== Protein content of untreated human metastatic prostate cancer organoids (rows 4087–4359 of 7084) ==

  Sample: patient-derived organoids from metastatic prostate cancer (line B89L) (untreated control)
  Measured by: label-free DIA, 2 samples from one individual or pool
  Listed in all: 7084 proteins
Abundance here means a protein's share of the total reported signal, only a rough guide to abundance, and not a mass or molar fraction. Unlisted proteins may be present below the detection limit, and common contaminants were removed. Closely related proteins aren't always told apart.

  GDPD3 – Lysophospholipase D GDPD3 [Q7L5L3] — 18 ppm
  INTS13 – Integrator complex subunit 13 [Q9NVM9] — 18 ppm
  METTL15 – 12S rRNA N(4)-cytidine methyltransferase METTL15 [A6NJ78] — 18 ppm
  ITCH – E3 ubiquitin-protein ligase Itchy homolog [Q96J02] — 18 ppm
  NCKIPSD – NCK-interacting protein with SH3 domain [Q9NZQ3] — 18 ppm
  MACC1 – Metastasis-associated in colon cancer protein 1 [Q6ZN28] — 18 ppm
  PIP4K2B – Phosphatidylinositol 5-phosphate 4-kinase type-2 beta [P78356] — 18 ppm
  CLNS1A – Methylosome subunit pICln [P54105] — 18 ppm
  CTNNAL1 – Alpha-catulin [Q9UBT7] — 18 ppm
  PRAG1 – Inactive tyrosine-protein kinase PRAG1 [Q86YV5] — 18 ppm
  OSBPL3 – Oxysterol-binding protein-related protein 3 [Q9H4L5] — 18 ppm
  PLCB3 – 1-phosphatidylinositol 4,5-bisphosphate phosphodiesterase beta-3 [Q01970] — 18 ppm
  MCRIP1 – Mapk-regulated corepressor-interacting protein 1 [C9JLW8] — 18 ppm
  DAXX – Death domain-associated protein 6 [Q9UER7] — 18 ppm
  CYP2U1 – Cytochrome P450 2U1 [Q7Z449] — 18 ppm
  MCF2L – Guanine nucleotide exchange factor DBS [O15068] — 18 ppm
  KIF3C/KIF3B – Kinesin-like protein KIF3C [O14782] — 18 ppm
  MPDZ – Multiple PDZ domain protein [O75970] — 18 ppm
  SIRT2 – NAD-dependent protein deacetylase sirtuin-2 [Q8IXJ6] — 18 ppm
  PDZD11 – PDZ domain-containing protein 11 [Q5EBL8] — 18 ppm
  EXOC6B – Exocyst complex component 6B [Q9Y2D4] — 18 ppm
  B2M – Beta-2-microglobulin [P61769] — 18 ppm
  ARFRP1 – ADP-ribosylation factor-related protein 1 [Q13795] — 18 ppm
  CTSF – Cathepsin F [Q9UBX1] — 18 ppm
  NOL10 – Nucleolar protein 10 [Q9BSC4] — 18 ppm
  TAMM41 – Phosphatidate cytidylyltransferase, mitochondrial [Q96BW9] — 18 ppm
  TMEM230 – Transmembrane protein 230 [Q96A57] — 18 ppm
  RALBP1 – RalA-binding protein 1 [Q15311] — 18 ppm
  B3GNT2 – N-acetyllactosaminide beta-1,3-N-acetylglucosaminyltransferase 2 [Q9NY97] — 18 ppm
  CLTB – Clathrin light chain B [P09497] — 18 ppm
  PRSS8 – Prostasin [Q16651] — 18 ppm
  ASAP2 – Arf-GAP with SH3 domain, ANK repeat and PH domain-containing protein 2 [O43150] — 18 ppm, detected in 1 of 2
  PRORP – Mitochondrial ribonuclease P catalytic subunit [O15091] — 18 ppm
  HDAC3 – Histone deacetylase 3 [O15379] — 18 ppm
  TTC19 – Tetratricopeptide repeat protein 19, mitochondrial [Q6DKK2] — 18 ppm
  SPPL2A – Signal peptide peptidase-like 2A [Q8TCT8] — 18 ppm
  NOL11 – Nucleolar protein 11 [Q9H8H0] — 18 ppm
  PAXBP1 – PAX3- and PAX7-binding protein 1 [Q9Y5B6] — 18 ppm
  VPS33A – Vacuolar protein sorting-associated protein 33A [Q96AX1] — 18 ppm
  SCO2 – Protein SCO2 homolog, mitochondrial [O43819] — 18 ppm
  EHMT1 – Histone-lysine N-methyltransferase EHMT1 [Q9H9B1] — 18 ppm
  ARID4B – AT-rich interactive domain-containing protein 4B [Q4LE39] — 18 ppm
  WDR37 – WD repeat-containing protein 37 [Q9Y2I8] — 18 ppm
  CNOT2 – CCR4-NOT transcription complex subunit 2 [Q9NZN8] — 18 ppm
  ZNF512 – Zinc finger protein 512 [Q96ME7] — 18 ppm
  ATP6V1D – V-type proton ATPase subunit D [Q9Y5K8] — 18 ppm
  SMNDC1 – Survival of motor neuron-related-splicing factor 30 [O75940] — 18 ppm
  CDK4 – Cyclin-dependent kinase 4 [P11802] — 18 ppm
  AKAP12 – A-kinase anchor protein 12 [Q02952] — 18 ppm
  RPTOR – Regulatory-associated protein of mTOR [Q8N122] — 18 ppm
  THTPA – Thiamine-triphosphatase [Q9BU02] — 18 ppm
  ITPR1 – Inositol 1,4,5-trisphosphate-gated calcium channel ITPR1 [Q14643] — 18 ppm
  PES1 – Pescadillo homolog [O00541] — 18 ppm
  NME7 – Nucleoside diphosphate kinase homolog 7 [Q9Y5B8] — 18 ppm
  RPP14 – Ribonuclease P protein subunit p14 [O95059] — 18 ppm
  SRBD1 – S1 RNA-binding domain-containing protein 1 [Q8N5C6] — 17 ppm
  ACSM3 – Acyl-coenzyme A synthetase ACSM3, mitochondrial [Q53FZ2] — 17 ppm
  FGD4 – FYVE, RhoGEF and PH domain-containing protein 4 [Q96M96] — 17 ppm
  HACD2 – Very-long-chain (3R)-3-hydroxyacyl-CoA dehydratase 2 [Q6Y1H2] — 17 ppm
  STAM – Signal transducing adapter molecule 1 [Q92783] — 17 ppm
  TBC1D30 – TBC1 domain family member 30 [Q9Y2I9] — 17 ppm
  PTPN12 – Tyrosine-protein phosphatase non-receptor type 12 [Q05209] — 17 ppm
  FAM174B – Membrane protein FAM174B [Q3ZCQ3] — 17 ppm
  SLC25A24 – Mitochondrial adenyl nucleotide antiporter SLC25A24 [Q6NUK1] — 17 ppm
  DCP1A – mRNA-decapping enzyme 1A [Q9NPI6] — 17 ppm
  TBC1D5 – TBC1 domain family member 5 [Q92609] — 17 ppm
  EIF1AD – Probable RNA-binding protein EIF1AD [Q8N9N8] — 17 ppm
  RAB9A – Ras-related protein Rab-9A [P51151] — 17 ppm
  PTDSS2 – Phosphatidylserine synthase 2 [Q9BVG9] — 17 ppm
  MMTAG2 – Multiple myeloma tumor-associated protein 2 [Q9BU76] — 17 ppm
  WARS2 – Tryptophan--tRNA ligase, mitochondrial [Q9UGM6] — 17 ppm
  IMMP1L – Mitochondrial inner membrane protease subunit 1 [Q96LU5] — 17 ppm
  SBNO1 – Protein strawberry notch homolog 1 [A3KN83] — 17 ppm
  SIRT3 – NAD-dependent protein deacetylase sirtuin-3, mitochondrial [Q9NTG7] — 17 ppm
  DHX32 – Putative pre-mRNA-splicing factor ATP-dependent RNA helicase DHX32 [Q7L7V1] — 17 ppm
  MYADM – Myeloid-associated differentiation marker [Q96S97] — 17 ppm
  JMJD4 – 2-oxoglutarate and iron-dependent oxygenase JMJD4 [Q9H9V9] — 17 ppm
  NME6 – Nucleoside diphosphate kinase 6 [O75414] — 17 ppm
  ZNG1B – Zinc-regulated GTPase metalloprotein activator 1B [Q8IUF1] — 17 ppm
  PXMP4 – Peroxisomal membrane protein 4 [Q9Y6I8] — 17 ppm
  LRCH1 – Leucine-rich repeat and calponin homology domain-containing protein 1 [Q9Y2L9] — 17 ppm
  CD2BP2 – CD2 antigen cytoplasmic tail-binding protein 2 [O95400] — 17 ppm
  MORC3 – MORC family CW-type zinc finger protein 3 [Q14149] — 17 ppm
  CHD3 – Chromodomain-helicase-DNA-binding protein 3 [Q12873] — 17 ppm
  VPS18 – Vacuolar protein sorting-associated protein 18 homolog [Q9P253] — 17 ppm
  SLC38A10 – Solute carrier family 38 member 10 [Q9HBR0] — 17 ppm
  ISG20 – Interferon-stimulated gene 20 kDa protein [Q96AZ6] — 17 ppm
  PROSER2 – Proline and serine-rich protein 2 [Q86WR7] — 17 ppm
  OSCP1 – Protein OSCP1 [Q8WVF1] — 17 ppm
  KIF4A – Chromosome-associated kinesin KIF4A [O95239] — 17 ppm
  NUDT16L1 – Tudor-interacting repair regulator protein [Q9BRJ7] — 17 ppm
  FBXO7 – F-box only protein 7 [Q9Y3I1] — 17 ppm
  NDUFAF1 – Complex I intermediate-associated protein 30, mitochondrial [Q9Y375] — 17 ppm
  RALGAPA2 – Ral GTPase-activating protein subunit alpha-2 [Q2PPJ7] — 17 ppm
  VTI1A – Vesicle transport through interaction with t-SNAREs homolog 1A [Q96AJ9] — 17 ppm
  PATJ – InaD-like protein [Q8NI35] — 17 ppm
  PIK3R4 – Phosphoinositide 3-kinase regulatory subunit 4 [Q99570] — 17 ppm
  ABCD1 – ATP-binding cassette sub-family D member 1 [P33897] — 17 ppm
  POP7 – Ribonuclease P protein subunit p20 [O75817] — 17 ppm
  LCLAT1 – Lysocardiolipin acyltransferase 1 [Q6UWP7] — 17 ppm
  ATRX – Transcriptional regulator ATRX [P46100] — 17 ppm
  UBXN7 – UBX domain-containing protein 7 [O94888] — 17 ppm
  MAPK9 – Mitogen-activated protein kinase 9 [P45984] — 17 ppm
  CRACDL – CRACD-like protein [Q6NV74] — 17 ppm
  BBS1 – BBSome complex member BBS1 [Q8NFJ9] — 17 ppm
  BLOC1S1 – Biogenesis of lysosome-related organelles complex 1 subunit 1 [P78537] — 17 ppm
  NUDT16 – U8 snoRNA-decapping enzyme [Q96DE0] — 17 ppm
  USF1 – Upstream stimulatory factor 1 [P22415] — 17 ppm
  ARHGAP8 – Rho GTPase-activating protein 8 [P85298] — 17 ppm
  BRK1 – Protein BRICK1 [Q8WUW1] — 17 ppm
  SPEN – Msx2-interacting protein [Q96T58] — 17 ppm
  PATL1 – Protein PAT1 homolog 1 [Q86TB9] — 17 ppm
  LYRM4 – LYR motif-containing protein 4 [Q9HD34] — 17 ppm
  MAP1B – Microtubule-associated protein 1B [P46821] — 17 ppm
  MCAT – Malonyl-CoA-acyl carrier protein transacylase, mitochondrial [Q8IVS2] — 17 ppm
  ZNF185 – Zinc finger protein 185 [O15231] — 17 ppm
  RUNX1 – Runt-related transcription factor 1 [Q01196] — 17 ppm
  POLR1B – DNA-directed RNA polymerase I subunit RPA2 [Q9H9Y6] — 17 ppm
  SLC1A4 – Neutral amino acid transporter A [P43007] — 17 ppm
  EXOSC1 – Exosome complex component CSL4 [Q9Y3B2] — 17 ppm
  KPNA1 – Importin subunit alpha-5 [P52294] — 17 ppm
  NMI – N-myc-interactor [Q13287] — 17 ppm
  OGFOD3 – 2-oxoglutarate and iron-dependent oxygenase domain-containing protein 3 [Q6PK18] — 17 ppm
  PWP1 – Periodic tryptophan protein 1 homolog [Q13610] — 17 ppm
  DBN1 – Drebrin [Q16643] — 17 ppm
  SHFL – Shiftless antiviral inhibitor of ribosomal frameshifting protein [Q9NUL5] — 17 ppm
  NT5C3B – 7-methylguanosine phosphate-specific 5'-nucleotidase [Q969T7] — 17 ppm
  EIF4ENIF1 – Eukaryotic translation initiation factor 4E transporter [Q9NRA8] — 17 ppm
  MARCKS – Myristoylated alanine-rich C-kinase substrate [P29966] — 17 ppm
  TRIM47 – E3 ubiquitin-protein ligase TRIM47 [Q96LD4] — 17 ppm
  RBM34 – RNA-binding protein 34 [P42696] — 17 ppm
  CCDC9 – Coiled-coil domain-containing protein 9 [Q9Y3X0] — 17 ppm
  SEMA3D – Semaphorin-3D [O95025] — 17 ppm
  SMAD2 – Mothers against decapentaplegic homolog 2 [Q15796] — 17 ppm
  PEX14 – Peroxisomal membrane protein PEX14 [O75381] — 17 ppm
  ARVCF – Splicing regulator ARVCF [O00192] — 17 ppm
  MTMR6 – Phosphatidylinositol-3,5-bisphosphate 3-phosphatase MTMR6 [Q9Y217] — 17 ppm
  LYRM1 – LYR motif-containing protein 1 [O43325] — 17 ppm
  DMAP1 – DNA methyltransferase 1-associated protein 1 [Q9NPF5] — 17 ppm
  ODR4 – Protein odr-4 homolog [Q5SWX8] — 17 ppm
  RNF20 – E3 ubiquitin-protein ligase BRE1A [Q5VTR2] — 17 ppm
  FOXA1 – Hepatocyte nuclear factor 3-alpha [P55317] — 17 ppm
  RUNDC1 – RUN domain-containing protein 1 [Q96C34] — 17 ppm
  KAT8 – Histone acetyltransferase KAT8 [Q9H7Z6] — 17 ppm
  RAMAC – RNA guanine-N7 methyltransferase activating subunit [Q9BTL3] — 17 ppm
  EPS8L1 – Epidermal growth factor receptor kinase substrate 8-like protein 1 [Q8TE68] — 17 ppm
  SP1 – Transcription factor Sp1 [P08047] — 17 ppm
  ZDHHC13 – Palmitoyltransferase ZDHHC13 [Q8IUH4] — 17 ppm
  AP3S2 – AP-3 complex subunit sigma-2 [P59780] — 17 ppm
  INTS5 – Integrator complex subunit 5 [Q6P9B9] — 17 ppm
  SELENOT – Thioredoxin reductase-like selenoprotein T [P62341] — 17 ppm
  EML3 – Echinoderm microtubule-associated protein-like 3 [Q32P44] — 17 ppm
  ARID1B – AT-rich interactive domain-containing protein 1B [Q8NFD5] — 17 ppm
  ME1 – NADP-dependent malic enzyme [P48163] — 17 ppm
  RFX1 – MHC class II regulatory factor RFX1 [P22670] — 17 ppm
  MT-ND1 – NADH-ubiquinone oxidoreductase chain 1 [P03886] — 17 ppm
  POGLUT1 – Protein O-glucosyltransferase 1 [Q8NBL1] — 17 ppm
  BAZ2A – Bromodomain adjacent to zinc finger domain protein 2A [Q9UIF9] — 17 ppm
  AATF – Protein AATF [Q9NY61] — 17 ppm
  FHIT – Bis(5'-adenosyl)-triphosphatase [P49789] — 17 ppm
  TIMMDC1 – Complex I assembly factor TIMMDC1, mitochondrial [Q9NPL8] — 17 ppm
  CSNK1G2/CSNK1G1/CSNK1G3 – Casein kinase I isoform gamma-2 [P78368] — 16 ppm
  RPP38 – Ribonuclease P protein subunit p38 [P78345] — 16 ppm
  FADD – FAS-associated death domain protein [Q13158] — 16 ppm
  RTN1 – Reticulon-1 [Q16799] — 16 ppm
  SNIP1 – Smad nuclear-interacting protein 1 [Q8TAD8] — 16 ppm
  PIK3C3 – Phosphatidylinositol 3-kinase catalytic subunit type 3 [Q8NEB9] — 16 ppm
  ADCK1 – AarF domain-containing protein kinase 1 [Q86TW2] — 16 ppm
  MED1 – Mediator of RNA polymerase II transcription subunit 1 [Q15648] — 16 ppm
  TDP1 – Tyrosyl-DNA phosphodiesterase 1 [Q9NUW8] — 16 ppm
  NDUFAF4 – NADH dehydrogenase [ubiquinone] 1 alpha subcomplex assembly factor 4 [Q9P032] — 16 ppm
  CLASP1 – CLIP-associating protein 1 [Q7Z460] — 16 ppm
  LIG1 – DNA ligase 1 [P18858] — 16 ppm
  CRACR2A – EF-hand calcium-binding domain-containing protein 4B [Q9BSW2] — 16 ppm
  GCNT1 – Beta-1,3-galactosyl-O-glycosyl-glycoprotein beta-1,6-N-acetylglucosaminyltransferase [Q02742] — 16 ppm
  RRAGB/RRAGA – Ras-related GTP-binding protein B [Q5VZM2] — 16 ppm
  HSCB – Iron-sulfur cluster co-chaperone protein HscB [Q8IWL3] — 16 ppm
  DCTPP1 – dCTP pyrophosphatase 1 [Q9H773] — 16 ppm
  MIDEAS – Mitotic deacetylase-associated SANT domain protein [Q6PJG2] — 16 ppm
  THSD4 – Thrombospondin type-1 domain-containing protein 4 [Q6ZMP0] — 16 ppm
  ZNF787 – Zinc finger protein 787 [Q6DD87] — 16 ppm
  COX5A – Cytochrome c oxidase subunit 5A, mitochondrial [P20674] — 16 ppm
  TSC22D4 – TSC22 domain family protein 4 [Q9Y3Q8] — 16 ppm
  SLC35F6 – Solute carrier family 35 member F6 [Q8N357] — 16 ppm
  BAG2 – BAG family molecular chaperone regulator 2 [O95816] — 16 ppm
  OTULIN – Ubiquitin thioesterase otulin [Q96BN8] — 16 ppm
  ABHD5 – 1-acylglycerol-3-phosphate O-acyltransferase ABHD5 [Q8WTS1] — 16 ppm
  EPB41L4B – Band 4.1-like protein 4B [Q9H329] — 16 ppm
  MAN2B2 – Epididymis-specific alpha-mannosidase [Q9Y2E5] — 16 ppm
  BOP1 – Ribosome biogenesis protein BOP1 [Q14137] — 16 ppm
  MAP2K7 – Dual specificity mitogen-activated protein kinase kinase 7 [O14733] — 16 ppm
  RCOR3 – REST corepressor 3 [Q9P2K3] — 16 ppm
  NFIB – Nuclear factor 1 B-type [O00712] — 16 ppm
  OSBPL1A – Oxysterol-binding protein-related protein 1 [Q9BXW6] — 16 ppm
  ZFYVE26 – Zinc finger FYVE domain-containing protein 26 [Q68DK2] — 16 ppm
  EXTL3 – Exostosin-like 3 [O43909] — 16 ppm
  CALCOCO1 – Calcium-binding and coiled-coil domain-containing protein 1 [Q9P1Z2] — 16 ppm
  TARS3 – Threonine--tRNA ligase 2, cytoplasmic [A2RTX5] — 16 ppm
  DNAJC17 – DnaJ homolog subfamily C member 17 [Q9NVM6] — 16 ppm
  ARR3 – Arrestin-C [P36575] — 16 ppm
  GLCE – D-glucuronyl C5-epimerase [O94923] — 16 ppm
  GOPC – Golgi-associated PDZ and coiled-coil motif-containing protein [Q9HD26] — 16 ppm
  IFI35 – Interferon-induced 35 kDa protein [P80217] — 16 ppm
  CERS6 – Ceramide synthase 6 [Q6ZMG9] — 16 ppm
  VPS26C – Vacuolar protein sorting-associated protein 26C [O14972] — 16 ppm
  RRAGC – Ras-related GTP-binding protein C [Q9HB90] — 16 ppm
  OSBPL9 – Oxysterol-binding protein-related protein 9 [Q96SU4] — 16 ppm
  SCAF4 – SR-related and CTD-associated factor 4 [O95104] — 16 ppm
  ACYP2 – Acylphosphatase-2 [P14621] — 16 ppm
  NF2 – Merlin [P35240] — 16 ppm
  MICAL2 – [F-actin]-monooxygenase MICAL2 [O94851] — 16 ppm
  TMCO3 – Transmembrane and coiled-coil domain-containing protein 3 [Q6UWJ1] — 16 ppm
  VPS37C – Vacuolar protein sorting-associated protein 37C [A5D8V6] — 16 ppm
  AAR2 – Protein AAR2 homolog [Q9Y312] — 16 ppm
  MAPKAPK5 – MAP kinase-activated protein kinase 5 [Q8IW41] — 16 ppm
  GALNT4 – Polypeptide N-acetylgalactosaminyltransferase 4 [Q8N4A0] — 16 ppm
  DCAF11 – DDB1- and CUL4-associated factor 11 [Q8TEB1] — 16 ppm
  DHX16 – Pre-mRNA-splicing factor ATP-dependent RNA helicase DHX16 [O60231] — 16 ppm
  CAPN7 – Calpain-7 [Q9Y6W3] — 16 ppm
  PTGFRN – Prostaglandin F2 receptor negative regulator [Q9P2B2] — 16 ppm
  GRN – Progranulin [P28799] — 16 ppm
  SCAF11 – Protein SCAF11 [Q99590] — 16 ppm
  TMEM135 – Transmembrane protein 135 [Q86UB9] — 16 ppm
  DPP8 – Dipeptidyl peptidase 8 [Q6V1X1] — 16 ppm
  PTPN3 – Tyrosine-protein phosphatase non-receptor type 3 [P26045] — 16 ppm
  FBXO22 – F-box only protein 22 [Q8NEZ5] — 16 ppm
  UIMC1 – BRCA1-A complex subunit RAP80 [Q96RL1] — 16 ppm
  NFYA – Nuclear transcription factor Y subunit alpha [P23511] — 16 ppm
  PPP1R21 – Protein phosphatase 1 regulatory subunit 21 [Q6ZMI0] — 16 ppm
  MLYCD – Malonyl-CoA decarboxylase, mitochondrial [O95822] — 16 ppm
  CA13 – Carbonic anhydrase 13 [Q8N1Q1] — 16 ppm
  TRAFD1 – TRAF-type zinc finger domain-containing protein 1 [O14545] — 16 ppm
  PUM1 – Pumilio homolog 1 [Q14671] — 16 ppm
  TUBB6 – Tubulin beta-6 chain [Q9BUF5] — 16 ppm
  POLR3D – DNA-directed RNA polymerase III subunit RPC4 [P05423] — 16 ppm
  WDR70 – WD repeat-containing protein 70 [Q9NW82] — 16 ppm
  TEAD3 – Transcriptional enhancer factor TEF-5 [Q99594] — 16 ppm
  UNK – RING finger protein unkempt homolog [Q9C0B0] — 16 ppm
  GUF1 – Translation factor GUF1, mitochondrial [Q8N442] — 16 ppm
  TSPYL5 – Testis-specific Y-encoded-like protein 5 [Q86VY4] — 16 ppm
  WDR54 – WD repeat-containing protein 54 [Q9H977] — 16 ppm
  MGAT4A – Alpha-1,3-mannosyl-glycoprotein 4-beta-N-acetylglucosaminyltransferase A [Q9UM21] — 16 ppm
  TRAPPC10 – Trafficking protein particle complex subunit 10 [P48553] — 16 ppm
  PLPP6 – Polyisoprenoid diphosphate/phosphate phosphohydrolase PLPP6 [Q8IY26] — 16 ppm
  HMCES – Abasic site processing protein HMCES [Q96FZ2] — 16 ppm
  TMEM128 – Transmembrane protein 128 [Q5BJH2] — 16 ppm
  ALG3 – Dol-P-Man:Man(5)GlcNAc(2)-PP-Dol alpha-1,3-mannosyltransferase [Q92685] — 16 ppm
  COQ8B – Atypical kinase COQ8B, mitochondrial [Q96D53] — 16 ppm
  CRELD1 – Protein disulfide isomerase CRELD1 [Q96HD1] — 16 ppm
  UBAC2 – Ubiquitin-associated domain-containing protein 2 [Q8NBM4] — 16 ppm
  DERPC – Decreased expression in renal and prostate cancer protein [P0CG12] — 16 ppm
  NUDT18 – 8-oxo-dGDP phosphatase NUDT18 [Q6ZVK8] — 16 ppm
  EMC3 – ER membrane protein complex subunit 3 [Q9P0I2] — 16 ppm
  WDR59 – GATOR2 complex protein WDR59 [Q6PJI9] — 16 ppm
  DDX54 – ATP-dependent RNA helicase DDX54 [Q8TDD1] — 16 ppm
  SNUPN – Snurportin-1 [O95149] — 16 ppm
  PYGO2 – Pygopus homolog 2 [Q9BRQ0] — 16 ppm
  ATXN2 – Ataxin-2 [Q99700] — 16 ppm
  AMPD3 – AMP deaminase 3 [Q01432] — 16 ppm
  TMEM45B – Transmembrane protein 45B [Q96B21] — 16 ppm
  RRP8 – Ribosomal RNA-processing protein 8 [O43159] — 16 ppm
  RBMX2 – RNA-binding motif protein, X-linked 2 [Q9Y388] — 16 ppm
  NPC1 – NPC intracellular cholesterol transporter 1 [O15118] — 16 ppm
  TRAPPC8 – Trafficking protein particle complex subunit 8 [Q9Y2L5] — 16 ppm
  DDX3Y – ATP-dependent RNA helicase DDX3Y [O15523] — 16 ppm
  RABL2A/RABL2B – Rab-like protein 2A [Q9UBK7] — 16 ppm
  DGUOK – Deoxyguanosine kinase, mitochondrial [Q16854] — 16 ppm
  CCNY – Cyclin-Y [Q8ND76] — 15 ppm
  KBTBD4 – Kelch repeat and BTB domain-containing protein 4 [Q9NVX7] — 15 ppm
  POLR3F – DNA-directed RNA polymerase III subunit RPC6 [Q9H1D9] — 15 ppm
  CHD1L – Chromodomain-helicase-DNA-binding protein 1-like [Q86WJ1] — 15 ppm
  PHF8 – Histone lysine demethylase PHF8 [Q9UPP1] — 15 ppm
  TCEAL1 – Transcription elongation factor A protein-like 1 [Q15170] — 15 ppm